Title: Peritoneal fluid proteome of horses with colic from non-strangulating small intestinal lesions

Peritoneal fluid was collected by abdominocentesis at hospital admission from adult horses with colic. After the case was resolved, each horse was classed as having a non-strangulating (non-ischemic) lesion of the small intestine. Peritoneal fluid is largely an ultrafiltrate of plasma that bathes the abdominal organs, so its protein content can reflect intestinal pathology. Proteins were analysed without depleting the most abundant ones.

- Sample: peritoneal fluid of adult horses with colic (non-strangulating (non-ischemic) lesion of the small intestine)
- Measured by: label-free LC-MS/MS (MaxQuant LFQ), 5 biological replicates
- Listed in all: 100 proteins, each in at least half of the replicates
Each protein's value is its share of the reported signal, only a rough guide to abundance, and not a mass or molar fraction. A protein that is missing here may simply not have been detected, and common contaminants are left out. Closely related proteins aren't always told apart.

Gene or accession	Accession	Protein	Share (%)	Seen in
ALB	A0A3Q2H333	Albumin	30	5/5
H9GZT5	H9GZT5	Ig-like domain-containing protein	7.9	5/5
IGHM	H9GZQ9	Immunoglobulin heavy constant mu	7.1	5/5
LOC100146633	A0A3Q2GWN9	Serotransferrin	5.8	5/5
SPI2	F7CSL8	Alpha-1-antiproteinase 2-like	5.4	5/5
APOA1	F6Z2L5	Apolipoprotein E	4.8	5/5
H9GZU8	H9GZU8	Uncharacterized protein	4.4	5/5
HRG	F6ZI35	Histidine rich glycoprotein	2.7	5/5
F7CAC5	F7CAC5	Ig-like domain-containing protein	2.5	5/5
A0A3Q2I9S7	A0A3Q2I9S7	Immunoglobulin heavy constant mu	2.4	5/5
AHSG	F7C450	Alpha-2-HS-glycoprotein	2.1	5/5
TTR	F6UL68	Transthyretin	1.6	5/5
LOC100050992	A0A3Q2LAR7	Carboxylic ester hydrolase	1.5	5/5
A2M	F6RI47	Alpha-2-macroglobulin	1.5	5/5
A1BG	F6VJR6	Alpha-1B-glycoprotein	1.4	5/5
A0A3Q2HMJ3	A0A3Q2HMJ3	Ig-like domain-containing protein	1.3	5/5
FGA	A0A3Q2HTG2	Fibrinogen alpha chain	1.3	5/5
LOC100067869	F6XWM5	Haptoglobin	1.3	5/5
A0A3Q2H7N4	A0A3Q2H7N4	Ig-like domain-containing protein	1.2	5/5
GC	F6T0P6	Vitamin D-binding protein	0.83	5/5
FGB	A0A5F5PJQ9	Fibrinogen beta chain	0.78	4/5
H9GZN9	H9GZN9	Ig mu chain C region	0.78	5/5
SERPINC1	F7CYR1	Antithrombin-III	0.76	5/5
FGG	F6W2Y1	Fibrinogen gamma chain	0.68	4/5
H9GZV1	H9GZV1	Ig-like domain-containing protein	0.62	5/5
TF	P27425	Serotransferrin	0.6	4/5
A0A5F5PGW4	A0A5F5PGW4	Uncharacterized protein	0.45	5/5
CP	F6PQ46	Ceruloplasmin	0.44	5/5
H9GZR2	H9GZR2	Uncharacterized protein	0.44	5/5
HBB	P02062	Hemoglobin subunit beta	0.42	5/5
LOC100060505	A0A3Q2HWQ6	Complement C3	0.4	5/5
F2	F7BFJ1	Prothrombin	0.39	5/5
HBA	P01958	Hemoglobin subunit alpha	0.37	5/5
HPX	F6X1I8	Hemopexin	0.33	5/5
APOA2	P83704	Apolipoprotein A-II	0.32	5/5
CFB	A0A3Q2IDD2	Complement factor B	0.25	5/5
GSN	Q28372	Gelsolin	0.25	5/5
LOC100059239	F6XSF7	Complement C4-A	0.25	5/5
APOA4	F6RZ27	Apolipoprotein E	0.23	5/5
AMBP	A0A5F5PEG5	Protein AMBP	0.22	5/5
APOH	F6Z041	Beta-2-glycoprotein 1	0.22	5/5
PLG	F6USP9	Plasminogen	0.21	5/5
KNG1	A0A5F5PUE2	Kininogen 1	0.21	5/5
ITIH1	F6QX36	Inter-alpha-trypsin inhibitor heavy chain 1	0.16	5/5
ITIH2	A0A5F5PM55	Inter-alpha-trypsin inhibitor heavy chain 2	0.15	5/5
FETUB	F6RRV1	Fetuin B	0.15	5/5
SERPIND1	F7BM31	Serpin family D member 1	0.14	5/5
SERPINF2	A0A5F5PW18	Serpin family F member 2	0.14	5/5
JCHAIN	A0A3Q2HW24	Joining chain of multimeric IgA and IgM	0.14	3/5
FN1	Q28377	Fibronectin	0.14	5/5
SERPING1	F7CZW9	Serpin family G member 1	0.13	5/5
AFM	F7B3I5	Afamin	0.12	5/5
LOC100051562	A0A3Q2L2R4	Alpha-1-acid glycoprotein 2	0.12	4/5
AGT	F6W4R2	Angiotensinogen	0.1	5/5
CLEC3B	F7AW05	C-type lectin domain family 3 member B	0.091	5/5
SERPINA3	F6ZLR1	Serpin family A member 3	0.09	5/5
CFI	F7APU2	Complement factor I	0.09	5/5
CLU	Q29482	Clusterin	0.089	5/5
APOB	A0A3Q2HRX3	Apolipoprotein B	0.085	5/5
APOC2	F7A1W7	Apolipoprotein C-II	0.081	5/5
ITIH4	A0A3Q2LE47	Inter-alpha-trypsin inhibitor heavy chain 4	0.08	5/5
A0A5F5PXB8	A0A5F5PXB8	Uncharacterized protein	0.077	5/5
AOC3	F6T7X3	Amine oxidase	0.075	5/5
BPIFA2	F7DU87	BPI fold containing family A member 2	0.072	5/5
C4BPA	A0A3Q2HVB6	Complement component 4 binding protein alpha	0.071	5/5
RBP4	Q28369	Retinol-binding protein 4	0.07	5/5
VTN	F6V881	Vitronectin	0.067	5/5
CFH	F7E3H8	Complement factor H	0.061	5/5
F12	F7DGR1	Coagulation factor XII	0.06	5/5
AZGP1	A0A3Q2I8Y6	Alpha-2-glycoprotein 1, zinc-binding	0.058	5/5
SERPINF1	F7BKE1	Serpin family F member 1	0.054	5/5
IL1RAP	F7ASE1	Interleukin 1 receptor accessory protein	0.052	5/5
C9	P48770	Complement component C9	0.045	5/5
ECM1	F6QYS3	Extracellular matrix protein 1	0.043	5/5
APOC3	P0DN28	Apolipoprotein C-III	0.042	5/5
A0A5F5PUU0	A0A5F5PUU0	Anaphylatoxin-like domain-containing protein	0.042	4/5
LRG1	A0A3Q2I427	Leucine rich alpha-2-glycoprotein 1	0.04	5/5
A0A3Q2HJE2	A0A3Q2HJE2	Ig-like domain-containing protein	0.038	3/5
PON1	F7DTV1	Paraoxonase	0.036	4/5
SERPINA6	F7DRS2	Serpin family A member 6	0.036	5/5
C5	F7A692	Complement C5	0.035	5/5
CD5L	F7BXD8	CD5 molecule like	0.035	3/5
CPB2	A0A5F5PLV2	Carboxypeptidase B2	0.034	5/5
VNN1	F6Z129	Vanin 1	0.033	4/5
C7	A0A3Q2KNA7	Complement C7	0.031	5/5
A0A5F5PLA4	A0A5F5PLA4	Immunoglobulin heavy constant mu	0.031	4/5
C2	A0A3Q2IDE0	Complement C2	0.027	4/5
CFD	A0A3Q2LBP6	Complement factor D	0.026	5/5
LOC100060539	F7BTW7	Complement C3	0.024	4/5
C8G	F6Y0C1	Complement C8 gamma chain	0.023	4/5
C1S	F7BQD6	Complement C1s	0.022	4/5
ADIPOQ	F7DZE7	Adiponectin D	0.021	3/5
PGLYRP2	A0A3Q2HAH3	Peptidoglycan recognition protein 2	0.02	4/5
EFEMP1	A0A3Q2GU85	EGF containing fibulin extracellular matrix protein 1	0.017	3/5
SERPINA10	F6SUS2	Serpin family A member 10	0.017	5/5
MGAM	F6PUW3	Maltase-glucoamylase	0.016	4/5
C1R	F6Z5L1	Complement subcomponent C1r	0.013	3/5
CPN2	F6QFD9	Carboxypeptidase N subunit 2	0.011	3/5
SERPINA5	F6R5Y2	Serpin family A member 5	0.011	3/5
LOC100068317	A0A3Q2KXN9	Regenerating islet-derived protein 3-gamma	0.0058	3/5

The most abundant proteins are those of plasma: albumin leads, followed by immunoglobulins, serotransferrin, alpha-1-antiproteinase, apolipoproteins and histidine-rich glycoprotein, with fibrinogen chains, complement factors and protease inhibitors such as alpha-2-macroglobulin and antithrombin further down. Hemoglobin chains are present and may come partly from blood entering during sampling. Regenerating islet-derived protein 3-gamma, an antimicrobial lectin made by intestinal epithelium, is detected at a low level. Values are shares of the total protein intensity measured, not absolute amounts.